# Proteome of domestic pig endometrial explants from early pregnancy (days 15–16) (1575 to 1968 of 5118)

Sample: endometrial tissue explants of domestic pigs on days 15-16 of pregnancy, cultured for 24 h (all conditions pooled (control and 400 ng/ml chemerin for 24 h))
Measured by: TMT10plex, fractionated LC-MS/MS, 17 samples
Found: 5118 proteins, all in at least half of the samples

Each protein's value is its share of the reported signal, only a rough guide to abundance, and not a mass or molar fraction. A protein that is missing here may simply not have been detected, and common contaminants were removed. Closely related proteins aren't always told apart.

rank	gene	accession	description	share (%)
1575	CDA	I3LAH9	Cytidine deaminase	0.012
1576	A0A287ATT2	A0A287ATT2	Ig-like domain-containing protein	0.012
1577	COPG2	A0A286ZQ12	Coatomer subunit gamma	0.012
1578	HDGFL3	A0A287AUY5	PWWP domain-containing protein	0.012
1579	GAK	A0A287BLZ1	Cyclin-G-associated kinase isoform 1	0.012
1580	GALNT1	Q29121	Polypeptide N-acetylgalactosaminyltransferase 1	0.012
1581	GLS	F1SN47	Glutaminase	0.012
1582	CYP2S1	A0A287A8C0	Uncharacterized protein	0.012
1583	NUP210	A0A287ALQ1	BIG2 domain-containing protein	0.012
1584	LOC100515185	A0A287ARJ4	Uncharacterized protein	0.012
1585	F11R	A0A5K1V5T2	Junctional adhesion molecule 1	0.012
1586	DNAJA1	F1SE73	DnaJ homolog subfamily A member 1 isoform 1	0.012
1587	RTF1	A0A5G2RBY6	Plus3 domain-containing protein	0.012
1588	NOP56	I3LB64	Nop domain-containing protein	0.012
1589	DOCK9	A0A287A5R6	Uncharacterized protein	0.012
1590	GBP2	A0A5G2R8R1	GB1/RHD3-type G domain-containing protein	0.012
1591	LBR	M3VH35	3-beta-hydroxysterol Delta (14)-reductase	0.012
1592	SUN1	I3LQX0	SUN domain-containing protein	0.012
1593	STAT5A	Q9TUZ1	Signal transducer and activator of transcription 5A	0.012
1594	PLEKHA7	A0A287ACE1	Uncharacterized protein	0.012
1595	KIF3B	A0A5G2QNJ3	Kinesin-like protein	0.012
1596	ATL1	A0A5G2QSP4	GB1/RHD3-type G domain-containing protein	0.012
1597	NCSTN	A0A5G2R4B3	Nicastrin	0.012
1598	PTPRF	A0A287AXK8	Protein-tyrosine-phosphatase	0.012
1599	ITGB2	P53714	Integrin beta-2	0.012
1600	ARPC5L	A0A5K1VDW0	Actin-related protein 2/3 complex subunit 5	0.012
1601	HSPA12B	F1S8C1	Uncharacterized protein	0.012
1602	FAF2	A0A286ZMY6	FAS-associated factor 2	0.012
1603	GMPR2	F1SGN8	GMP reductase	0.012
1604	NPG4/PR39/NPG3	P51524	Prophenin and tritrpticin precursor	0.012
1605	CASK	A0A5G2RKB8	Uncharacterized protein	0.012
1606	SH3BGRL3	A0A286ZWS0	Uncharacterized protein	0.012
1607	RAB18	I3LC07	Ras-related protein Rab-18	0.012
1608	METAP2	I3LSP1	Methionine aminopeptidase 2	0.012
1609	EXOC1	A0A5G2QU56	Sec3-PIP2_bind domain-containing protein	0.012
1610	RAD23A	A0A5G2QPT2	UV excision repair protein RAD23	0.012
1611	LOC100510917	I3LBL7	Glutathione transferase	0.012
1612	TOP2B	A0A5G2R5Z1	DNA topoisomerase 2	0.012
1613	RPL4	A0A5G2R2A7	60S ribosomal protein L4	0.012
1614	ITSN1	A0A287A536	Uncharacterized protein	0.012
1615	LUZP1	I3LNF8	Leucine zipper protein 1	0.012
1616	UBE2M	A0A287BNE4	UBC core domain-containing protein	0.012
1617	PNP	A0A287A2Y1	Purine nucleoside phosphorylase	0.012
1618	CISD1	A0A287BBW3	ZnF_CDGSH domain-containing protein	0.012
1619	EIF3G	F1S3I3	Eukaryotic translation initiation factor 3 subunit G	0.012
1620	AGR2	A0A5G2QM87	Uncharacterized protein	0.012
1621	ESYT2	A0A287BNC1	Uncharacterized protein	0.012
1622	DRG1	F1RPB7	Developmentally-regulated GTP-binding protein 1	0.012
1623	GCC2	A0A287B5U7	GRIP domain-containing protein	0.012
1624	PFKFB3	A0A287BT84	6-phosphofructo-2-kinase	0.012
1625	KPNA4	A0A5G2R9L2	Importin subunit alpha	0.012
1626	VPS4A	I3LL27	Vesicle-fusing ATPase	0.012
1627	PPP1R2	A0A287AX77	Uncharacterized protein	0.012
1628	MMP14	Q9XT90	Matrix metalloproteinase-14	0.012
1629	PRRC2C	F1S7T1	BAT2_N domain-containing protein	0.012
1630	ARL3	Q52NJ4	ADP-ribosylation factor-like protein 3	0.012
1631	U2SURP	A0A287BSM7	U2 snRNP-associated SURP motif-containing protein isoform X1	0.012
1632	CAB39	F1SMX5	Calcium-binding protein 39	0.012
1633	KIF3A	A0A5G2RB39	Kinesin-like protein	0.012
1634	NUDT5	A0A480XE17	ADP-sugar pyrophosphatase isoform 1	0.012
1635	ACOT7	A0A287B8N7	Uncharacterized protein	0.012
1636	CARHSP1	I3LCU9	Uncharacterized protein	0.012
1637	NRDC	A0A287AKE0	Uncharacterized protein	0.012
1638	MOCOS	F1SAI5	Molybdenum cofactor sulfurase	0.012
1639	CNPY4	A0A287BQG2	DUF3456 domain-containing protein	0.012
1640	FKBP1A	Q2VTP6	Peptidylprolyl isomerase	0.012
1641	HYPK	A0A287BJN7	Huntingtin interacting protein K	0.012
1642	GLO1	I3LDM7	Lactoylglutathione lyase	0.012
1643	HSPBP1	F1RMR6	Fes1 domain-containing protein	0.012
1644	CPOX	F1SK95	Coproporphyrinogen oxidase	0.012
1645	G3BP2	I3LPH5	Ras GTPase-activating protein-binding protein 2 isoform X1	0.012
1646	TSN	F1RXY7	Component 3 of promoter of RISC	0.012
1647	SH3BGRL2	A0A5G2R9U8	Uncharacterized protein	0.012
1648	PPME1	A0A5G2R744	Protein phosphatase methylesterase 1	0.012
1649	ZMPSTE24	A0A287AL47	CAAX prenyl protease	0.012
1650	PPP1R9B	F1RT57	PDZ domain-containing protein	0.012
1651	FMO1	P16549	Flavin-containing monooxygenase 1	0.012
1652	PPIL1	A0A287AFF5	Peptidyl-prolyl cis-trans isomerase	0.012
1653	FUS	K7GSY7	Uncharacterized protein	0.012
1654	CPSF7	F1RKQ8	RRM domain-containing protein	0.012
1655	SQSTM1	A0A287BLE1	Uncharacterized protein	0.012
1656	CBX5	F2Z5T3	Chromobox homolog 5 tv3	0.012
1657	TPP1	I3L812	Tripeptidyl aminopeptidase	0.012
1658	GIGYF2	A0A287ARE6	GYF domain-containing protein	0.012
1659	RALY	A0A286ZYT0	Uncharacterized protein	0.012
1660	AP1M2	I3LE99	AP-1 complex subunit mu-2	0.012
1661	RNMT	I3LA16	mRNA cap guanine-N7 methyltransferase	0.012
1662	POLR2B	I3LGP4	DNA-directed RNA polymerase subunit beta	0.012
1663	NPL	Q9BEC7	N-acetylneuraminate lyase	0.012
1664	MTREX	F1SLL6	Exosome RNA helicase MTR4	0.012
1665	SCPEP1	A0A286ZPM8	Carboxypeptidase	0.012
1666	PCNA	A0A287ABG2	Proliferating cell nuclear antigen	0.011
1667	BST2	A0A287A9J8	Uncharacterized protein	0.011
1668	PGLS	A0A287APK0	6-phosphogluconolactonase	0.011
1669	SPAG8	A0A287BA79	HIT domain-containing protein	0.011
1670	KIAA1217	A0A287ARQ2	Uncharacterized protein	0.011
1671	UBE2N	A0A5G2RGI4	UBC core domain-containing protein	0.011
1672	PSME3	P61291	Proteasome activator complex subunit 3	0.011
1673	RELCH	A0A287AJI7	LisH domain and HEAT repeat-containing protein KIAA1468 isoform b	0.011
1674	ACAA2	D0G0B3	Uncharacterized protein	0.011
1675	MAGT1	A0A5G2QI55	Dolichyl-diphosphooligosaccharide--protein glycosyltransferase subunit MAGT1	0.011
1676	BSG	A0A5G2QW86	Ig-like domain-containing protein	0.011
1677	LRRC59	I3L995	Uncharacterized protein	0.011
1678	PCYT2	A0A287AL59	Ethanolamine-phosphate cytidylyltransferase isoform 1	0.011
1679	USP15	F1SKD5	Ubiquitin carboxyl-terminal hydrolase	0.011
1680	EGFR	A0A5G2QTG3	Receptor protein-tyrosine kinase	0.011
1681	NGLY1	F1RS44	N-glycanase 1	0.011
1682	NUP155	F1SN95	Uncharacterized protein	0.011
1683	SRPRB	A0A5G2QD86	Signal recognition particle receptor subunit beta	0.011
1684	LOC100522130	A0A287AAP0	Fumarylacetoacetate hydrolase domain-containing protein 2	0.011
1685	NOS3	Q28969	Nitric oxide synthase 3	0.011
1686	FUCA2	F1S715	Alpha-L-fucosidase	0.011
1687	OGT	Q27HV0	UDP-N-acetylglucosamine--peptide N-acetylglucosaminyltransferase 110 kDa subunit	0.011
1688	ALDH16A1	A0A287AEA5	Uncharacterized protein	0.011
1689	ARL1	A0A5G2R4Z0	Uncharacterized protein	0.011
1690	ISYNA1	A0A287BDF8	Inositol-3-phosphate synthase 1	0.011
1691	PCYT1A	F1SQV8	Uncharacterized protein	0.011
1692	ATP13A1	F1S7C4	Cation-transporting ATPase	0.011
1693	ADAR	A0A5G2RGJ0	Uncharacterized protein	0.011
1694	SNX12	A0A286ZKH8	PX domain-containing protein	0.011
1695	IAH1	A0A287BPE6	SGNH_hydro domain-containing protein	0.011
1696	SEC24D	F1S155	Uncharacterized protein	0.011
1697	FARSB	I3LUM8	Phenylalanyl-tRNA synthetase beta subunit	0.011
1698	DCXR	A0A286ZQ44	L-xylulose reductase isoform 1	0.011
1699	ACE	F1RRW5	Angiotensin-converting enzyme	0.011
1700	BAG5	K9IVC2	BAG family molecular chaperone regulator 5 isoform b	0.011
1701	CCDC22	A0A5G2RD19	Coiled-coil domain-containing protein 22	0.011
1702	SNAP23	A0A287AHK8	Synaptosomal-associated protein	0.011
1703	PYCR1	A0A287A0V6	Pyrroline-5-carboxylate reductase	0.011
1704	PTPA	A0A287BT03	Serine/threonine-protein phosphatase 2A activator	0.011
1705	NFKB2	F1S861	Uncharacterized protein	0.011
1706	MTHFR	A0A286ZMK3	Methylenetetrahydrofolate reductase	0.011
1707	SEPTIN5	K7GM43	Septin-5	0.011
1708	LOC100526209	F1S3K5	Ribonucleoprotein PTB-binding 1	0.011
1709	FUCA1	I3LNS9	Alpha-L-fucosidase	0.011
1710	PDS5B	A0A287AK91	Uncharacterized protein	0.011
1711	DOCK7	A0A286ZZP0	Uncharacterized protein	0.011
1712	ARPC4	B5APU9	Actin-related protein 2/3 complex subunit 4	0.011
1713	PLIN3	Q5BLZ2	Perilipin-3	0.011
1714	PAF1	A0A5G2R5V9	RNA polymerase II-associated factor 1 homolog	0.011
1715	HMGCS1	A0A5G2QC33	3-hydroxy-3-methylglutaryl coenzyme A synthase	0.011
1716	RAB3GAP1	F1S0D4	Rab3 GTPase-activating protein catalytic subunit	0.011
1717	CUL3	A0A287A2J9	CULLIN_2 domain-containing protein	0.011
1718	CSTF3	A0A287BQU0	Suf domain-containing protein	0.011
1719	ABCG2	Q8MIB3	Broad substrate specificity ATP-binding cassette transporter ABCG2	0.011
1720	LOC100525572	A0A5G2QZG3	Ig-like domain-containing protein	0.011
1721	PAICS	F1RTV5	AIR carboxylase	0.011
1722	TRAPPC3	A0A287AWQ9	Trafficking protein particle complex subunit	0.011
1723	PRKAR2B	A0A286ZNQ7	Uncharacterized protein	0.011
1724	IFT74	A0A287BMM9	Uncharacterized protein	0.011
1725	HSD17B7	A0A287ABG3	Uncharacterized protein	0.011
1726	IKBKG	A9QT41	NF-kappa-B essential modulator	0.011
1727	CHID1	A0A5G2RG76	Glyco_18 domain-containing protein	0.011
1728	MYO1B	A0A5G2QDQ8	Uncharacterized protein	0.011
1729	CTBP2	F1SDN6	Uncharacterized protein	0.011
1730	SNX4	A0A287A9C0	PX domain-containing protein	0.011
1731	ATP6V1F	F1SMN6	V-type proton ATPase subunit F	0.011
1732	RALB	I3LV17	Small monomeric GTPase	0.011
1733	LLGL2	A0A5G2QEN0	LLGL domain-containing protein	0.011
1734	XAB2	F1SCH5	Uncharacterized protein	0.011
1735	ACOX1	A0A286ZSR3	Acyl-coenzyme A oxidase	0.011
1736	NEXN	A0A287BDW8	Ig-like domain-containing protein	0.011
1737	TERB1	A0A5G2R3T5	NEDD8-activating enzyme E1 regulatory subunit	0.011
1738	SOAT1	I3L5S1	O-acyltransferase	0.011
1739	IARS2	A0A480QG80	Isoleucyl-tRNA synthetase	0.011
1740	PALM	Q2MJV8	Paralemmin-1	0.011
1741	PRKACA	P36887	cAMP-dependent protein kinase catalytic subunit alpha	0.011
1742	CTTNBP2NL	F1SBP5	CTTNBP2 N-terminal-like protein isoform X1	0.011
1743	ANO6	A0A287A905	Anoctamin	0.011
1744	RAB3B	A0A5G2QYV9	Uncharacterized protein	0.011
1745	DKC1	F1RZ24	Uncharacterized protein	0.011
1746	WDR26	A0A5G2QZD1	Uncharacterized protein	0.011
1747	GFM1	I3LKJ6	Elongation factor G, mitochondrial	0.011
1748	SQOR	F1SN58	Sulfide:quinone oxidoreductase, mitochondrial	0.011
1749	MFGE8	P79385	Lactadherin	0.011
1750	CD151	K7GNP3	Tetraspanin	0.011
1751	DNPEP	F1SR76	Uncharacterized protein	0.011
1752	PSMB4	A0A287B088	Proteasome subunit beta	0.011
1753	BAG6	A5D9M6	Large proline-rich protein BAG6	0.011
1754	NBAS	F1SCR9	Uncharacterized protein	0.011
1755	SMARCB1	A0A287BDB9	Uncharacterized protein	0.011
1756	SLPI	P22298	Antileukoproteinase	0.01
1757	CRKL	F1RKX9	Uncharacterized protein	0.01
1758	THOC7	A0A5G2QLS4	THO complex subunit 7 homolog	0.01
1759	FUBP3	A0A287AVF4	Uncharacterized protein	0.01
1760	ENDOD1	F1STI9	Uncharacterized protein	0.01
1761	DPCD	F1S8U0	Protein DPCD	0.01
1762	SUCLA2	O97580	Succinate--CoA ligase [ADP-forming] subunit beta, mitochondrial	0.01
1763	LAMC3	F1S0W7	Uncharacterized protein	0.01
1764	MAN2A1	A0A5G2QCV7	Alpha-mann_mid domain-containing protein	0.01
1765	FREM2	F1RS31	Uncharacterized protein	0.01
1766	COG8	F1S390	Component of oligomeric Golgi complex 8	0.01
1767	NDRG2	A0A5K1U2D0	N-myc downstream-regulated gene 2 protein	0.01
1768	WNK1	Q6R2V0	Serine/threonine-protein kinase WNK1	0.01
1769	BICD2	A0A287AJT8	Uncharacterized protein	0.01
1770	PFDN4	A5GHK3	Prefoldin subunit 4	0.01
1771	STAMBP	F1SLF9	Uncharacterized protein	0.01
1772	KANK3	F1SA52	ANK_REP_REGION domain-containing protein	0.01
1773	TP53BP1	A0A286ZZU1	TP53-binding protein 1 isoform 1	0.01
1774	ADAM10	O77633	Disintegrin and metalloproteinase domain-containing protein 10	0.01
1775	DDAH1	A0A287BBK0	Dimethylargininase	0.01
1776	PLCD1	I3L7K2	Phosphoinositide phospholipase C	0.01
1777	NCLN	A0A481CWD2	Nicalin	0.01
1778	RWDD1	A0A5G2R1Y3	DFRP_C domain-containing protein	0.01
1779	SNW1	I3L897	SKIP_SNW domain-containing protein	0.01
1780	CTSC	F1STR1	Cathepsin C	0.01
1781	SSRP1	A0A286ZSH4	FACT complex subunit SSRP1	0.01
1782	CDK5RAP3	F1RWH6	CDK5 regulatory subunit-associated protein 3 isoform b	0.01
1783	MCFD2	I3LV84	Uncharacterized protein	0.01
1784	ACAP2	A0A287BBP8	Uncharacterized protein	0.01
1785	APOH	A0A5G2R1G7	Apolipoprotein H	0.01
1786	RPL26	I3L7Y1	KOW domain-containing protein	0.01
1787	SCRIB	A0A287AZ68	PDZ domain-containing protein	0.01
1788	UFL1	I3LUL6	E3 UFM1-protein ligase 1	0.01
1789	PSME3IP1	A0A287AR42	FAM192A_Fyv6_N domain-containing protein	0.01
1790	RSF1	F1STY8	PHD-type domain-containing protein	0.01
1791	RPS16	Q29201	Small ribosomal subunit protein uS9	0.01
1792	COBLL1	A0A286ZK31	Cobl domain-containing protein	0.01
1793	PIP4K2C	F1SKH6	PIPK domain-containing protein	0.01
1794	MAP1B	A0A287BL20	Microtubule-associated protein 1B isoform 1	0.01
1795	ZCCHC8	F1REW6	TRAMP-like complex RNA-binding factor ZCCHC8	0.01
1796	PCK2	A0A287AES5	Phosphoenolpyruvate carboxykinase (GTP)	0.01
1797	TMEM109	F1RIA7	Transmembrane protein 109	0.01
1798	CMPK2	F1S9L3	Thymidylate_kin domain-containing protein	0.01
1799	DIABLO	A0A5G2QTQ6	Diablo homolog, mitochondrial	0.01
1800	AKAP8	F1SA04	Uncharacterized protein	0.01
1801	COPS5	A0A287A976	MPN domain-containing protein	0.01
1802	THNSL2	I3L5P4	Threonine synthase-like 2	0.01
1803	CLCC1	A0A5G2QXH8	Chloride channel CLIC-like protein 1	0.01
1804	SNX18	A0A286ZLS9	Uncharacterized protein	0.01
1805	LEMD2	A0A287AR77	LEM domain-containing protein	0.01
1806	SNRPA	Q06AA4	U1 small nuclear ribonucleoprotein A	0.01
1807	SORT1	A0A286ZSA0	VPS10 domain-containing protein	0.01
1808	CCDC47	I3LAE8	Coiled-coil domain-containing protein 47	0.01
1809	A0A5G2R7F0	A0A5G2R7F0	Glutathione transferase	0.01
1810	CYP2C42	A0A287A7P4	Cytochrome P450 2C42	0.01
1811	A0A480RQR3	A0A480RQR3	Arylamine N-acetyltransferase	0.01
1812	CFL2	Q5G6V9	Cofilin-2	0.01
1813	ZC3H18	A0A480EHX7	Zinc finger CCCH domain-containing protein 18 isoform X1	0.01
1814	PPP3CA	A0A5G2QSM3	Serine/threonine-protein phosphatase	0.01
1815	LTBP4	A0A287BGV1	Uncharacterized protein	0.0099
1816	ATP6V1B2	F1RMZ8	Vacuolar proton pump subunit B	0.0099
1817	SRSF4	A0A287BSU8	Uncharacterized protein	0.0099
1818	THYN1	I3LC77	Thymocyte nuclear protein 1	0.0099
1819	ANXA8	F1SEN1	Annexin	0.0099
1820	ETF1	F2Z505	Eukaryotic peptide chain release factor subunit 1	0.0099
1821	U2AF1	A0A287AJB4	Splicing factor U2AF 35 kDa subunit	0.0099
1822	APOB	A0A5G2RKR8	Vitellogenin domain-containing protein	0.0099
1823	PRPF31	A0A286ZLJ6	Pre-mRNA-processing factor 31	0.0098
1824	LOC100524873	F1S3W0	Cytochrome b-c1 complex subunit 6	0.0098
1825	PPP2R5D	A0A287BGB1	Serine/threonine-protein phosphatase 2A 56 kDa regulatory subunit	0.0098
1826	LOC100624785	A0A287B5H7	Tubulin beta chain	0.0098
1827	LMCD1	Q5PXT2	LIM and cysteine-rich domains protein 1	0.0098
1828	TBL2	F1RJN4	Transducin beta-like protein 2	0.0098
1829	CASP7	A0A287AGZ2	Uncharacterized protein	0.0098
1830	UBTF	A0A286ZVU7	Uncharacterized protein	0.0098
1831	GHDC	E9KYT5	GH3 domain-containing protein	0.0098
1832	ADSL	F6QAM9	Adenylosuccinate lyase	0.0098
1833	UBQLN1	A0A287B231	Ubiquitin-like domain-containing protein	0.0098
1834	APOC3	P27917	Apolipoprotein C-III	0.0098
1835	DNAJC10	F1RYL5	DnaJ homolog subfamily C member 10	0.0098
1836	SAFB2	A0A5G2RHL1	Uncharacterized protein	0.0098
1837	LNPEP	F1RNT9	Uncharacterized protein	0.0097
1838	PRPF4	I3LDL8	U4/U6 small nuclear ribonucleoprotein Prp4 isoform 2	0.0097
1839	GALE	A0A287A8P8	UDP-glucose 4-epimerase	0.0097
1840	NUP50	F1SJU9	RanBD1 domain-containing protein	0.0097
1841	MMUT	A0A287AFU8	Methylmalonyl-CoA isomerase	0.0097
1842	PSMB3	A0A286ZN52	Proteasome subunit beta	0.0097
1843	ZYX	F1SRV9	Zyxin	0.0097
1844	RNPS1	A0A286ZLK7	RNA-binding protein with serine-rich domain 1	0.0097
1845	TMEM87A	F1SFK6	Uncharacterized protein	0.0097
1846	CCDC9	A0A287ABU0	Uncharacterized protein	0.0097
1847	PTGIS	A0A5G2R1M5	Prostacyclin synthase	0.0097
1848	MMP2	F1RF11	72 kDa gelatinase	0.0097
1849	ATP5MG	F1SAK7	ATP synthase subunit	0.0096
1850	PHYH	A0A286ZZ49	Uncharacterized protein	0.0096
1851	CUL2	A0A5G2R828	CULLIN_2 domain-containing protein	0.0096
1852	SRSF3	F1RY92	RRM domain-containing protein	0.0096
1853	MECP2	F1RZT9	MBD domain-containing protein	0.0096
1854	RPL30	F2Z554	60S ribosomal protein L30	0.0096
1855	ACSS2	F1S4Y0	Propionate--CoA ligase	0.0096
1856	THY1	A0A287B2P9	Thy-1 antigen	0.0096
1857	CTSZ	A5GFX7	Cathepsin X	0.0096
1858	GSTK1	F1SRV4	Glutathione S-transferase kappa	0.0096
1859	VPS26B	A0A287B6Z8	Uncharacterized protein	0.0096
1860	STK4	K7GR63	Non-specific serine/threonine protein kinase	0.0096
1861	EIF3F	A0A287ARI1	Eukaryotic translation initiation factor 3 subunit F	0.0096
1862	CCDC12	A0A5G2QDZ0	Uncharacterized protein	0.0096
1863	OS9	A0A5G2QKF9	PRKCSH domain-containing protein	0.0096
1864	VPS25	A0A287AAM6	ESCRT-II complex subunit VPS25	0.0096
1865	FADD	Q56VC2	FAS-associated death domain protein	0.0096
1866	PRKCA	F1RV14	Protein kinase C	0.0096
1867	ALDH4A1	I3LNB4	Multifunctional fusion protein	0.0096
1868	MME	A0A5K1U856	Atriopeptidase	0.0096
1869	HIBADH	A0A5G2QR28	3-hydroxyisobutyrate dehydrogenase, mitochondrial	0.0096
1870	FMO5	F1SDB7	Flavin-containing monooxygenase	0.0096
1871	SLC25A24	F6Q4L6	Uncharacterized protein	0.0095
1872	MAP1S	F1S939	Microtubule-associated protein 1S isoform 1	0.0095
1873	ARMC8	I3L6N3	Armadillo repeat-containing protein 8	0.0095
1874	RAP2A	Q06AU2	Ras-related protein Rap-2a	0.0095
1875	CDK11B	A0A5G2QF59	Protein kinase domain-containing protein	0.0095
1876	EPB41L3	A0A287AV71	FERM domain-containing protein	0.0095
1877	EPS8	A0A287BJX5	SH3 domain-containing protein	0.0095
1878	SLC39A7	Q29175	Zinc transporter SLC39A7	0.0095
1879	CBS	A0A287AYK3	Cystathionine beta-synthase	0.0095
1880	NOP58	A0A287B5X3	Nucleolar protein 58	0.0095
1881	RTCA	F1S564	RNA 3-terminal phosphate cyclase	0.0095
1882	FTO	A0A287BE58	Alpha-ketoglutarate-dependent dioxygenase FTO	0.0095
1883	CTSH	O46427	Pro-cathepsin H	0.0095
1884	ADCY3	A0A287BPU6	Uncharacterized protein	0.0095
1885	PNKP	F1RHU1	FHA_2 domain-containing protein	0.0095
1886	LOC100516480	A0A287BJ57	Cytochrome c oxidase subunit 7B, mitochondrial	0.0095
1887	RBPMS	F1RX64	RNA-binding protein with multiple splicing isoform A	0.0095
1888	NDUFA8	F1SLR1	Complex I-19kD	0.0095
1889	TRAPPC8	A0A287A791	Uncharacterized protein	0.0095
1890	PDCD5	F1RNX2	Uncharacterized protein	0.0095
1891	RAB3GAP2	A0A287B4A4	Uncharacterized protein	0.0094
1892	ENOPH1	A0A5G2RAL5	Uncharacterized protein	0.0094
1893	MAN2C1	A0A287A829	Alpha-mannosidase	0.0094
1894	SEC24A	A0A287AWQ7	Protein transport protein Sec24A isoform 1	0.0094
1895	RAB5C	A0A5G2R4N3	Uncharacterized protein	0.0094
1896	GART	I3LP37	Trifunctional purine biosynthetic protein adenosine-3	0.0094
1897	CYRIB	A0A287A7Y8	DUF1394 domain-containing protein	0.0094
1898	LZIC	A0A287A837	Leucine zipper and CTNNBIP1 domain-containing protein	0.0094
1899	CERT1	I3LGX5	Ceramide transfer protein	0.0094
1900	STX3	A0A287AH59	t-SNARE coiled-coil homology domain-containing protein	0.0094
1901	ARPC1A	F1REX9	Actin-related protein 2/3 complex subunit	0.0093
1902	ARFGEF1	K7GSM4	SEC7 domain-containing protein	0.0093
1903	MOV10	F1SBP9	RNA helicase	0.0093
1904	SCRN2	F1RWI8	Secernin-2	0.0093
1905	PGRMC2	A0A288CFW1	Uncharacterized protein	0.0093
1906	CHMP2A	I3LSS2	Uncharacterized protein	0.0093
1907	NADK2	A0A5G2QTF2	NAD kinase 2, mitochondrial	0.0093
1908	PLK4	F1RRA7	Uncharacterized protein	0.0093
1909	ANXA13	A0A287A080	Annexin	0.0092
1910	CSTF2	F1S1L9	RRM domain-containing protein	0.0092
1911	QKI	Q5W9D5	KH domain-containing RNA-binding protein QKI	0.0092
1912	FTL	P19133	Ferritin light chain	0.0092
1913	QSOX1	A0A5G2QXX3	Sulfhydryl oxidase	0.0092
1914	DDX21	F1SUG7	RNA helicase	0.0092
1915	LAMP1	F1RN44	Uncharacterized protein	0.0092
1916	BTF3L4	A0A287BEU1	Transcription factor BTF3	0.0092
1917	LOC100156325	F1SCD0	SERPIN domain-containing protein	0.0092
1918	CTH	Q19QT7	Cystathionine gamma-lyase	0.0092
1919	RANBP17	F1RRY0	Ran-binding protein 17	0.0092
1920	SMARCA4	A0A5G2RH57	Uncharacterized protein	0.0092
1921	Q69DK8	Q69DK8	Complement C1s subcomponent	0.0092
1922	TM9SF2	K9IVV3	Transmembrane 9 superfamily member	0.0091
1923	VKORC1	A0A287B0I6	Vitamin-K-epoxide reductase (warfarin-sensitive)	0.0091
1924	CDNF	A0A287B8I3	Uncharacterized protein	0.0091
1925	MSH6	I3LHZ9	DNA mismatch repair protein	0.0091
1926	UCHL5	Q06AT3	Ubiquitin carboxyl-terminal hydrolase isozyme L5	0.0091
1927	GLRX5	F1SAR5	Glutaredoxin domain-containing protein	0.0091
1928	ZNF512B	A0A287B8Z0	Uridine-cytidine kinase	0.0091
1929	MGAT1	Q0KKC2	N-acetylglucosaminyltransferase I	0.0091
1930	EHHADH	I3LJ48	Enoyl-CoA hydratase	0.0091
1931	ECI2	F1RWZ4	ACB domain-containing protein	0.0091
1932	AP2M1	A0A286ZPR1	AP-2 complex subunit mu	0.0091
1933	GSR	A0A5G2QCU6	Glutathione-disulfide reductase	0.0091
1934	TMX4	A0A286ZIT3	Thioredoxin domain-containing protein	0.0091
1935	PRRC2A	A0A5G2R0F0	BAT2_N domain-containing protein	0.0091
1936	FAM98B	F1SS16	Uncharacterized protein	0.009
1937	MBOAT7	F1RNH0	Uncharacterized protein	0.009
1938	FIS1	A0A287ADK7	Mitochondrial fission 1 protein	0.009
1939	A0A287B262	A0A287B262	HMA domain-containing protein	0.009
1940	AMH	A0A5G2QRS3	Muellerian-inhibiting factor	0.009
1941	RER1	I3LJI0	Protein RER1	0.009
1942	APPL2	F6Q7B0	Uncharacterized protein	0.009
1943	ANGPTL2	A8BV05	Angiopoietin-like protein 2	0.009
1944	CD74	Q764N1	CD74 antigen	0.009
1945	CPD	F1RN68	Carboxypeptidase D	0.009
1946	PPIG	A0A287A6U3	PPIase cyclophilin-type domain-containing protein	0.009
1947	SELENOF	A1Z623	Selenoprotein F	0.009
1948	ARF5	B9V4F0	ADP-ribosylation factor 5	0.009
1949	CUL5	I3LFR2	Cullin-5	0.0089
1950	RPL6	Q2YGT9	Large ribosomal subunit protein eL6	0.0089
1951	UBE2K	A0A287AUE4	E2 ubiquitin-conjugating enzyme	0.0089
1952	RPL35A	A0A286ZLH8	60S ribosomal protein L35a	0.0089
1953	FECH	A0A287B3T2	Ferrochelatase	0.0089
1954	FAM162A	A0A5G2QDB6	Uncharacterized protein	0.0089
1955	FNDC3A	I3LTV3	Uncharacterized protein	0.0089
1956	ACP3	F1SPF0	Uncharacterized protein	0.0089
1957	COPZ1	A0A5G2QBJ4	Coatomer subunit zeta	0.0089
1958	ANO10	F1SRD2	Anoctamin	0.0089
1959	MTOR	F1RHR8	Serine/threonine-protein kinase mTOR	0.0089
1960	UBE3A	F1SNS1	Ubiquitin-protein ligase E3A	0.0089
1961	S100A14	F1SFV3	Protein S100-A14 isoform X1	0.0089
1962	SYPL1	F1SB33	MARVEL domain-containing protein	0.0088
1963	CAV2	Q2QLE2	Caveolin-2	0.0088
1964	ATXN2	I3LGU8	LsmAD domain-containing protein	0.0088
1965	SETD7	A0A286ZVH9	Histone-lysine N-methyltransferase SETD7	0.0088
1966	GMPPB	P0C5I2	Mannose-1-phosphate guanylyltransferase catalytic subunit beta	0.0088
1967	RPS20	A1XQU9	Small ribosomal subunit protein uS10	0.0088
1968	NQO1	F1S395	Flavodoxin_2 domain-containing protein	0.0088